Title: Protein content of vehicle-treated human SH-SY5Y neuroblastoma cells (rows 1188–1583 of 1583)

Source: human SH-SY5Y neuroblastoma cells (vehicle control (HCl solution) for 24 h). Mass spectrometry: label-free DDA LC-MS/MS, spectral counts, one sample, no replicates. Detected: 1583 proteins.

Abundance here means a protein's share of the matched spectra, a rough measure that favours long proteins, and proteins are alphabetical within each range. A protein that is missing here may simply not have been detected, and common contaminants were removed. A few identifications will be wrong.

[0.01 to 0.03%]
- ABCD3 – ATP-binding cassette sub-family D member 3
- ABI1 – Abl interactor 1
- ACAT2 – Acetyl-CoA acetyltransferase, cytosolic
- ACBD3 – Golgi resident protein GCP60
- ACP1 – Low molecular weight phosphotyrosine protein phosphatase
- ACP2 – Lysosomal acid phosphatase
- ACSL1 – Long-chain-fatty-acid--CoA ligase 1
- ADD3 – Gamma-adducin
- ADGRL2 – Adhesion G protein-coupled receptor L2
- ADPRS – ADP-ribosylhydrolase ARH3
- ADRM1 – Proteasomal ubiquitin receptor ADRM1
- AIFM1 – Apoptosis-inducing factor 1, mitochondrial
- AIP – AH receptor-interacting protein
- AK1 – Adenylate kinase isoenzyme 1
- AK2 – Adenylate kinase 2, mitochondrial
- AKAP8 – A-kinase anchor protein 8
- ALDH9A1 – 4-trimethylaminobutyraldehyde dehydrogenase
- ALDOC – Fructose-bisphosphate aldolase C
- ALG1 – Chitobiosyldiphosphodolichol beta-mannosyltransferase
- ANXA4 – Annexin A4
- AP1B1 – AP-1 complex subunit beta-1
- AP1G1 – AP-1 complex subunit gamma-1
- AP1M1 – AP-1 complex subunit mu-1
- AP2A1 – AP-2 complex subunit alpha-1
- APMAP – Adipocyte plasma membrane-associated protein
- AQR – RNA helicase aquarius
- ARF5 – ADP-ribosylation factor 5
- ARGLU1 – Arginine and glutamate-rich protein 1
- ARHGEF1 – Rho guanine nucleotide exchange factor 1
- ARL1 – ADP-ribosylation factor-like protein 1
- ARL3 – ADP-ribosylation factor-like protein 3
- ARPC1A – Actin-related protein 2/3 complex subunit 1A
- ARPC4 – Actin-related protein 2/3 complex subunit 4
- ATP1B1 – Sodium/potassium-transporting ATPase subunit beta-1
- ATP6V1G1 – V-type proton ATPase subunit G 1
- BCAS2 – Pre-mRNA-splicing factor SPF27
- BOP1 – Ribosome biogenesis protein BOP1
- BPNT1 – 3'(2'),5'-bisphosphate nucleotidase 1
- BSG – Basigin
- C12orf57 – Protein C10
- CALD1 – Caldesmon
- CAPN1 – Calpain-1 catalytic subunit
- CAPZA2 – F-actin-capping protein subunit alpha-2
- CBX1 – Chromobox protein homolog 1
- CCAR1 – Cell division cycle and apoptosis regulator protein 1
- CCDC90B – Coiled-coil domain-containing protein 90B, mitochondrial
- CD59 – CD59 glycoprotein
- CDC73 – Parafibromin
- CDH2 – Cadherin-2
- CDIPT – CDP-diacylglycerol--inositol 3-phosphatidyltransferase
- CDK11A – Cyclin-dependent kinase 11A
- CDK5 – Cyclin-dependent kinase 5
- CDS2 – Phosphatidate cytidylyltransferase 2
- CDV3 – Protein CDV3 homolog
- CHLSN – Protein cholesin
- CHMP4B – Charged multivesicular body protein 4b
- CLGN – Calmegin
- CMPK1 – UMP-CMP kinase
- CNOT1 – CCR4-NOT transcription complex subunit 1
- CNPY3 – Protein canopy homolog 3
- COLEC11 – Collectin-11
- COPS3 – COP9 signalosome complex subunit 3
- COPS7B – COP9 signalosome complex subunit 7b
- COPZ1 – Coatomer subunit zeta-1
- CORO1B – Coronin-1B
- CPE – Carboxypeptidase E
- CPT2 – Carnitine O-palmitoyltransferase 2, mitochondrial
- CRK – Adapter molecule crk
- CRNKL1 – Crooked neck-like protein 1
- CSNK1D – Casein kinase I isoform delta
- CSTB – Cystatin-B
- CTCF – Transcriptional repressor CTCF
- CTNNBL1 – Beta-catenin-like protein 1
- CTNND1 – Catenin delta-1
- CUL2 – Cullin-2
- CUTA – Protein CutA
- CYB561 – Transmembrane ascorbate-dependent reductase CYB561
- CYB5A – Cytochrome b5
- CYB5B – Cytochrome b5 type B
- DAD1 – Dolichyl-diphosphooligosaccharide--protein glycosyltransferase subunit DAD1
- DAP3 – Small ribosomal subunit protein mS29
- DCX – Neuronal migration protein doublecortin
- DCXR – L-xylulose reductase
- DDX23 – Probable ATP-dependent RNA helicase DDX23
- DDX27 – Probable ATP-dependent RNA helicase DDX27
- DDX47 – Probable ATP-dependent RNA helicase DDX47
- DKK1 – Dickkopf-related protein 1
- DNAJC13 – DnaJ homolog subfamily C member 13
- DNAJC17 – DnaJ homolog subfamily C member 17
- DNAJC8 – DnaJ homolog subfamily C member 8
- DNMT1 – DNA (cytosine-5)-methyltransferase 1
- DPM1 – Dolichol-phosphate mannosyltransferase subunit 1
- DPM3 – Dolichol-phosphate mannosyltransferase subunit 3
- DRAP1 – Dr1-associated corepressor
- DSTN – Destrin
- DTYMK – Thymidylate kinase
- DYNC1LI1 – Cytoplasmic dynein 1 light intermediate chain 1
- DYNLL1 – Dynein light chain 1, cytoplasmic
- DYNLRB1 – Dynein light chain roadblock-type 1
- EBNA1BP2 – Probable rRNA-processing protein EBP2
- EBP – 3-beta-hydroxysteroid-Delta(8),Delta(7)-isomerase
- ECI1 – Enoyl-CoA delta isomerase 1, mitochondrial
- EDF1 – Endothelial differentiation-related factor 1
- EEF1E1 – Eukaryotic translation elongation factor 1 epsilon-1
- EHD3/EHD2 – EH domain-containing protein 3
- EIF1AY – Eukaryotic translation initiation factor 1A, Y-chromosomal
- EIF2AK2 – Interferon-induced, double-stranded RNA-activated protein kinase
- EIF2B4 – Translation initiation factor eIF2B subunit delta
- EIF3I – Eukaryotic translation initiation factor 3 subunit I
- EIF4A2 – Eukaryotic initiation factor 4A-II
- EIF5 – Eukaryotic translation initiation factor 5
- EIF5B – Eukaryotic translation initiation factor 5B
- ELOB – Elongin-B
- ELP1 – Elongator complex protein 1
- EMILIN1 – EMILIN-1
- ENSA – Alpha-endosulfine
- EPHX1 – Epoxide hydrolase 1
- ERAP1 – Endoplasmic reticulum aminopeptidase 1
- ERH – Enhancer of rudimentary homolog
- ETFB – Electron transfer flavoprotein subunit beta
- EWSR1 – RNA-binding protein EWS
- EXOSC4 – Exosome complex component RRP41
- EXOSC6 – Exosome complex component MTR3
- FAM136A – Protein FAM136A
- FARP1 – FERM, ARHGEF and pleckstrin domain-containing protein 1
- FARSB – Phenylalanine--tRNA ligase beta subunit
- FDPS – Farnesyl pyrophosphate synthase
- FHL1 – Four and a half LIM domains protein 1
- FIP1L1 – Pre-mRNA 3'-end-processing factor FIP1
- FKBP1A – Peptidyl-prolyl cis-trans isomerase FKBP1A
- FKBP2 – Peptidyl-prolyl cis-trans isomerase FKBP2
- FKBP7 – Peptidyl-prolyl cis-trans isomerase FKBP7
- FKBP9 – Peptidyl-prolyl cis-trans isomerase FKBP9
- FNTA – Protein farnesyltransferase/geranylgeranyltransferase type-1 subunit alpha
- GATAD2A – Transcriptional repressor p66-alpha
- GBA1 – Lysosomal acid glucosylceramidase
- GDAP1 – Ganglioside-induced differentiation-associated protein 1
- GLB1 – Beta-galactosidase
- GLOD4 – Glyoxalase domain-containing protein 4
- GMFB – Glia maturation factor beta
- GNAI2 – Guanine nucleotide-binding protein G(i) subunit alpha-2
- GNG8 – Guanine nucleotide-binding protein G(I)/G(S)/G(O) subunit gamma-8
- GNL1 – Guanine nucleotide-binding protein-like 1
- GNL3 – Guanine nucleotide-binding protein-like 3
- GPS1 – COP9 signalosome complex subunit 1
- GPX1 – Glutathione peroxidase 1
- GRB2 – Growth factor receptor-bound protein 2
- GRPEL1 – GrpE protein homolog 1, mitochondrial
- GSN – Gelsolin
- GSR – Glutathione reductase, mitochondrial
- GTPBP4 – GTP-binding protein 4
- H1-0 – Histone H1.0
- H2AC21 – Histone H2A type 2-B
- H2BC26 – Histone H2B type 3-B
- HACD3 – Very-long-chain (3R)-3-hydroxyacyl-CoA dehydratase 3
- HAT1 – Histone acetyltransferase type B catalytic subunit
- HCCS – Holocytochrome c-type synthase
- HGS – Hepatocyte growth factor-regulated tyrosine kinase substrate
- HIBCH – 3-hydroxyisobutyryl-CoA hydrolase, mitochondrial
- HMGA1 – High mobility group protein HMG-I/HMG-Y
- HMGB3 – High mobility group protein B3
- HSPA4L – Heat shock 70 kDa protein 4L
- IGF1R – Insulin-like growth factor 1 receptor
- IK – Protein Red
- ILKAP – Integrin-linked kinase-associated serine/threonine phosphatase 2C
- ILVBL – 2-hydroxyacyl-CoA lyase 2
- IRF2BPL – Probable E3 ubiquitin-protein ligase IRF2BPL
- JPT1 – Jupiter microtubule associated homolog 1
- JPT2 – Jupiter microtubule associated homolog 2
- KCMF1 – E3 ubiquitin-protein ligase KCMF1
- KIF1A – Kinesin-like protein KIF1A
- KYAT3 – Kynurenine--oxoglutarate transaminase 3
- LAMC1 – Laminin subunit gamma-1
- LAMTOR1 – Ragulator complex protein LAMTOR1
- LANCL1 – Glutathione S-transferase LANCL1
- LDAH – Lipid droplet-associated hydrolase
- LIG3 – DNA ligase 3
- LPCAT1 – Lysophosphatidylcholine acyltransferase 1
- LSM8 – U6 snRNA-associated Sm-like protein LSm8
- M6PR – Cation-dependent mannose-6-phosphate receptor
- MAP2 – Microtubule-associated protein 2
- MAPK1 – Mitogen-activated protein kinase 1
- MBD3 – Methyl-CpG-binding domain protein 3
- MCCC2 – Methylcrotonoyl-CoA carboxylase beta chain, mitochondrial
- MCFD2 – Multiple coagulation factor deficiency protein 2
- MECP2 – Methyl-CpG-binding protein 2
- MGST3 – Glutathione S-transferase 3, mitochondrial
- MIA3 – Transport and Golgi organization protein 1 homolog
- MIF – Macrophage migration inhibitory factor
- MIX23 – Protein MIX23
- MKI67 – Proliferation marker protein Ki-67
- MMS19 – MMS19 nucleotide excision repair protein homolog
- MOV10 – Helicase MOV-10
- MPDU1 – Mannose-P-dolichol utilization defect 1 protein
- MRC2 – C-type mannose receptor 2
- MRE11 – Double-strand break repair protein MRE11
- MRPL19 – Large ribosomal subunit protein bL19m
- MRPL3 – Large ribosomal subunit protein uL3m
- MRPL44 – Large ribosomal subunit protein mL44
- MRPL45 – Large ribosomal subunit protein mL45
- MRPL49 – Large ribosomal subunit protein mL49
- MRPS31 – Small ribosomal subunit protein mS31
- MRPS35 – Small ribosomal subunit protein mS35
- MRPS9 – Small ribosomal subunit protein uS9m
- MTA1 – Metastasis-associated protein MTA1
- MTPN – Myotrophin
- MTX2 – Metaxin-2
- MYDGF – Myeloid-derived growth factor
- NAMPT – Nicotinamide phosphoribosyltransferase
- NAXE – NAD(P)H-hydrate epimerase
- NDUFA10 – NADH dehydrogenase [ubiquinone] 1 alpha subcomplex subunit 10, mitochondrial
- NDUFA13 – NADH dehydrogenase [ubiquinone] 1 alpha subcomplex subunit 13
- NDUFA4 – Cytochrome c oxidase subunit NDUFA4
- NDUFB1 – NADH dehydrogenase [ubiquinone] 1 beta subcomplex subunit 1
- NDUFS5 – NADH dehydrogenase [ubiquinone] iron-sulfur protein 5
- NDUFS6 – NADH dehydrogenase [ubiquinone] iron-sulfur protein 6, mitochondrial
- NDUFS8 – NADH dehydrogenase [ubiquinone] iron-sulfur protein 8, mitochondrial
- NDUFV1 – NADH dehydrogenase [ubiquinone] flavoprotein 1, mitochondrial
- NEFL – Neurofilament light polypeptide
- NELFB – Negative elongation factor B
- NENF – Neudesin
- NIF3L1 – NIF3-like protein 1
- NIFK – MKI67 FHA domain-interacting nucleolar phosphoprotein
- NIPBL – Nipped-B-like protein
- NIPSNAP1 – Protein NipSnap homolog 1
- NMT1 – Glycylpeptide N-tetradecanoyltransferase 1
- NOC2L – Nucleolar complex protein 2 homolog
- NPY – Pro-neuropeptide Y
- NRCAM – Neuronal cell adhesion molecule
- NRDC – Nardilysin
- NRF1 – Nuclear respiratory factor 1
- NUBP2 – Cytosolic Fe-S cluster assembly factor NUBP2
- NUCKS1 – Nuclear ubiquitous casein and cyclin-dependent kinase substrate 1
- NUDCD1 – NudC domain-containing protein 1
- NUDCD3 – NudC domain-containing protein 3
- NUDT5 – ADP-sugar pyrophosphatase
- NUP214 – Nuclear pore complex protein Nup214
- NUP54 – Nucleoporin p54
- NUP58 – Nucleoporin p58/p45
- NUP98 – Nuclear pore complex protein Nup98-Nup96
- OAT – Ornithine aminotransferase, mitochondrial
- OCIAD2 – OCIA domain-containing protein 2
- OPA1 – Dynamin-like GTPase OPA1, mitochondrial
- PABPN1 – Polyadenylate-binding protein 2
- PCNP – PEST proteolytic signal-containing nuclear protein
- PCYOX1 – Prenylcysteine oxidase 1
- PDCD10 – Programmed cell death protein 10
- PDCD4 – Programmed cell death protein 4
- PDE4B – 3',5'-cyclic-AMP phosphodiesterase 4B
- PDLIM5 – PDZ and LIM domain protein 5
- PEA15 – Astrocytic phosphoprotein PEA-15
- PEF1 – Peflin
- PES1 – Pescadillo homolog
- PEX19 – Peroxisomal biogenesis factor 19
- PFDN6 – Prefoldin subunit 6
- PGRMC2 – Membrane-associated progesterone receptor component 2
- PHPT1 – 14 kDa phosphohistidine phosphatase
- PIN4 – Peptidyl-prolyl cis-trans isomerase NIMA-interacting 4
- PIR – Pirin
- PITPNB – Phosphatidylinositol transfer protein beta isoform
- PLCB3 – 1-phosphatidylinositol 4,5-bisphosphate phosphodiesterase beta-3
- PLCG1 – 1-phosphatidylinositol 4,5-bisphosphate phosphodiesterase gamma-1
- PLOD1 – Procollagen-lysine,2-oxoglutarate 5-dioxygenase 1
- PLRG1 – Pleiotropic regulator 1
- PMPCB – Mitochondrial-processing peptidase subunit beta
- POGLUT3 – Protein O-glucosyltransferase 3
- POLR1C – DNA-directed RNA polymerases I and III subunit RPAC1
- POLR2B – DNA-directed RNA polymerase II subunit RPB2
- POLR2E – DNA-directed RNA polymerases I, II, and III subunit RPABC1
- PPID – Peptidyl-prolyl cis-trans isomerase D
- PPIH – Peptidyl-prolyl cis-trans isomerase H
- PPM1B – Protein phosphatase 1B
- PPP1R7 – Protein phosphatase 1 regulatory subunit 7
- PPP1R8 – Nuclear inhibitor of protein phosphatase 1
- PPP2R2A – Serine/threonine-protein phosphatase 2A 55 kDa regulatory subunit B alpha isoform
- PPP2R5D – Serine/threonine-protein phosphatase 2A 56 kDa regulatory subunit delta isoform
- PPP5C – Serine/threonine-protein phosphatase 5
- PPT1 – Palmitoyl-protein thioesterase 1
- PRKAG1 – 5'-AMP-activated protein kinase subunit gamma-1
- PRMT5 – Protein arginine N-methyltransferase 5
- PRRC2C – Protein PRRC2C
- PSMB6 – Proteasome subunit beta type-6
- PSMD5 – 26S proteasome non-ATPase regulatory subunit 5
- PSME3IP1 – PSME3-interacting protein
- PSPH – Phosphoserine phosphatase
- PTPN1 – Tyrosine-protein phosphatase non-receptor type 1
- PTPN12 – Tyrosine-protein phosphatase non-receptor type 12
- PYCR2 – Pyrroline-5-carboxylate reductase 2
- PYM1 – Partner of Y14 and mago
- QPRT – Nicotinate-nucleotide pyrophosphorylase [carboxylating]
- RAB14 – Ras-related protein Rab-14
- RAB35 – Ras-related protein Rab-35
- RALA – Ras-related protein Ral-A
- RBM17 – Splicing factor 45
- RFC3 – Replication factor C subunit 3
- RHOC – Rho-related GTP-binding protein RhoC
- RHOG – Rho-related GTP-binding protein RhoG
- RO60 – RNA-binding protein RO60
- RPL13 – Large ribosomal subunit protein eL13
- RPL13A – Large ribosomal subunit protein uL13
- RPL22 – Large ribosomal subunit protein eL22
- RPL27A – Large ribosomal subunit protein uL15
- RPL28 – Large ribosomal subunit protein eL28
- RPL31 – Large ribosomal subunit protein eL31
- RPL35 – Large ribosomal subunit protein uL29
- RPL35A – Large ribosomal subunit protein eL33
- RPS25 – Small ribosomal subunit protein eS25
- RPS27 – Small ribosomal subunit protein eS27
- RRP9 – U3 small nucleolar RNA-interacting protein 2
- SAMM50 – Sorting and assembly machinery component 50 homolog
- SARNP – SAP domain-containing ribonucleoprotein
- SCAF4 – SR-related and CTD-associated factor 4
- SEC11A – Signal peptidase complex catalytic subunit SEC11A
- SEC22B – Vesicle-trafficking protein SEC22b
- SEC23A – Protein transport protein Sec23A
- SEC62 – Translocation protein SEC62
- SEPHS1 – Selenide, water dikinase 1
- SEZ6L2 – Seizure 6-like protein 2
- SF3B5 – Splicing factor 3B subunit 5
- SH3BGRL3 – SH3 domain-binding glutamic acid-rich-like protein 3
- SH3GLB1 – Endophilin-B1
- SKIC8 – Superkiller complex protein 8
- SLC25A20 – Mitochondrial carnitine/acylcarnitine carrier protein
- SLC4A7 – Sodium bicarbonate cotransporter 3
- SMARCC2 – SWI/SNF complex subunit SMARCC2
- SMU1 – WD40 repeat-containing protein SMU1
- SNRPE – Small nuclear ribonucleoprotein E
- SNW1 – SNW domain-containing protein 1
- SNX6 – Sorting nexin-6
- SOD2 – Superoxide dismutase [Mn], mitochondrial
- SORCS1 – VPS10 domain-containing receptor SorCS1
- SPCS3 – Signal peptidase complex subunit 3
- SRP9 – Signal recognition particle 9 kDa protein
- SRPRA – Signal recognition particle receptor subunit alpha
- SRSF10 – Serine/arginine-rich splicing factor 10
- SRSF11 – Serine/arginine-rich splicing factor 11
- SRSF2 – Serine/arginine-rich splicing factor 2
- SRSF3 – Serine/arginine-rich splicing factor 3
- STAM – Signal transducing adapter molecule 1
- STK39 – STE20/SPS1-related proline-alanine-rich protein kinase
- STRBP – Spermatid perinuclear RNA-binding protein
- SUCLA2 – Succinate--CoA ligase [ADP-forming] subunit beta, mitochondrial
- SUCLG2 – Succinate--CoA ligase [GDP-forming] subunit beta, mitochondrial
- SUGP2 – SURP and G-patch domain-containing protein 2
- SUGT1 – Protein SGT1 homolog
- SUMO1 – Small ubiquitin-related modifier 1
- SURF4 – Surfeit locus protein 4
- TBRG4 – FAST kinase domain-containing protein 4
- TCAF1 – TRPM8 channel-associated factor 1
- TCEAL5 – Transcription elongation factor A protein-like 5
- TEX10 – Testis-expressed protein 10
- THOP1 – Thimet oligopeptidase
- TMED7 – Transmembrane emp24 domain-containing protein 7
- TMED9 – Transmembrane emp24 domain-containing protein 9
- TMEM205 – Transmembrane protein 205
- TMEM43 – Transmembrane protein 43
- TMOD3 – Tropomodulin-3
- TOMM22 – Mitochondrial import receptor subunit TOM22 homolog
- TOR1A – Torsin-1A
- TOR1AIP1 – Torsin-1A-interacting protein 1
- TPBG – Trophoblast glycoprotein
- TRA2A – Transformer-2 protein homolog alpha
- TRRAP – Transformation/transcription domain-associated protein
- TSN – Translin
- TSNAX – Translin-associated protein X
- TUBG1 – Tubulin gamma-1 chain
- TXLNA – Alpha-taxilin
- TXNDC12 – Thioredoxin domain-containing protein 12
- TXNDC9 – Thioredoxin domain-containing protein 9
- TXNL1 – Thioredoxin-like protein 1
- U2SURP – U2 snRNP-associated SURP motif-containing protein
- UBE2I – SUMO-conjugating enzyme UBC9
- UBE2K – Ubiquitin-conjugating enzyme E2 K
- UBQLN2 – Ubiquilin-2
- UGDH – UDP-glucose 6-dehydrogenase
- USP47 – Ubiquitin carboxyl-terminal hydrolase 47
- UTP3 – Something about silencing protein 10
- VAMP2 – Vesicle-associated membrane protein 2
- VAPB – Vesicle-associated membrane protein-associated protein B/C
- VASP – Vasodilator-stimulated phosphoprotein
- VBP1 – Prefoldin subunit 3
- VPS25 – Vacuolar protein-sorting-associated protein 25
- VPS26A – Vacuolar protein sorting-associated protein 26A
- VPS29 – Vacuolar protein sorting-associated protein 29
- VTA1 – Vacuolar protein sorting-associated protein VTA1 homolog
- WDR18 – WD repeat-containing protein 18
- WDR77 – Methylosome protein WDR77
- WTAP – Pre-mRNA-splicing regulator WTAP
- XPO7 – Exportin-7
- XPOT – Exportin-T
- YLPM1 – YLP motif-containing protein 1
- YTHDF3 – YTH domain-containing family protein 3
- ZC3HAV1L – Zinc finger CCCH-type antiviral protein 1-like
- ZNF207 – BUB3-interacting and GLEBS motif-containing protein ZNF207
- ZNF428 – Zinc finger protein 428
- ZPR1 – Zinc finger protein ZPR1